## PPDK/PEPCK double knockout with GPDH RNAi versus parental procyclic Trypanosoma brucei: whole-cell proteome

This procyclic Trypanosoma brucei line lacks both pyruvate phosphate dikinase (PPDK) and phosphoenolpyruvate carboxykinase (PEPCK). It also carries a tetracycline-inducible RNAi construct against glycosomal glycerol-3-phosphate dehydrogenase (GPDH), and was induced before analysis. Together these enzymes maintain the glycosome's ATP/ADP and NADH/NAD+ balance. The genome carries two tandem fumarate reductase genes, the glycosomal FRDg and a putatively mitochondrial FRDm2, which can recombine.

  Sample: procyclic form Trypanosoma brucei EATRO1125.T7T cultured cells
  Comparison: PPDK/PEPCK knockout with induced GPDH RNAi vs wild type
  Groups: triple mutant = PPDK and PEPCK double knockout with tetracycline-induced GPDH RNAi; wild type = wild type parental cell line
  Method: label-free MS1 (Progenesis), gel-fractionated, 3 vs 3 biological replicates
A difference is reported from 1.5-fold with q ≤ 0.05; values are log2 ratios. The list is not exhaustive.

Of 2749 proteins compared, 9 were higher and 8 lower in “triple mutant” than in “wild type”.

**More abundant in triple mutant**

| id | description | log2 fold change | same direction in |
| --- | --- | --- | --- |
| Tb927.11.4380:mRNA-p1 | ATP-dependent RNA helicase, putative | +5.8 | 3/3 |
| Tb927.7.2160:mRNA-p1 | hypothetical protein, conserved | +5.1 | 3/3 |
| Tb927.10.12510:mRNA-p1 | P-type H+-ATPase, putative | +3.6 | 3/3 |
| Tb927.5.940:mRNA-p1 | NADH-dependent fumarate reductase, putative | +3.4 | 3/3 |
| Tb927.4.4730:mRNA-p1 | amino acid transporter, putative | +2.8 | 3/3 |
| Tb927.10.9080:mRNA-p1 | pteridine transporter, putative | +2.7 | 3/3 |
| Tb927.11.900:mRNA-p1 | isocitrate dehydrogenase, putative | +1.6 | 3/3 |
| Tb927.10.14000:mRNA-p1 | aconitase | +1.6 | 3/3 |
| Tb927.9.8720:mRNA-p1 | fructose-1,6-bisphosphatase | +1.6 | 3/3 |

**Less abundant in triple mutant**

| gene or accession | protein | log2 fold change | same direction in |
| --- | --- | --- | --- |
| Tb927.2.4210:mRNA-p1 | Phosphoenolpyruvate carboxykinase | -5.7 | 3/3 |
| Tb927.11.6280:mRNA-p1 | pyruvate phosphate dikinase | -5.7 | 3/3 |
| Tb927.8.3530:mRNA-p1 | glycerol-3-phosphate dehydrogenase | -4.4 | 3/3 |
| Tb927.3.590:mRNA-p1 | adenosine transporter, putative | -3.6 | 3/3 |
| Tb927.5.4560:mRNA-p1 | guanine deaminase, putative | -3.0 | 3/3 |
| Tb927.11.7290:mRNA-p1 | pantothenate kinase subunit, putative | -2.9 | 3/3 |
| Tb927.9.4200:mRNA-p1 | fatty acyl CoA synthetase 2 | -2.8 | 3/3 |
| Tb927.5.930:mRNA-p1 | NADH-dependent fumarate reductase | -2.7 | 3/3 |

PEPCK, PPDK and GPDH fall as engineered. The glycosomal fumarate reductase falls while the FRDm2 product rises. This reflects a recombination in the tandem fumarate reductase locus that was selected in this background and produces a chimeric, inactive, cytosolic enzyme. Aconitase and a putative isocitrate dehydrogenase also rise. Because this line has its own culture history, some large single-line changes, such as the RNA helicase, may reflect that history rather than the engineered genes.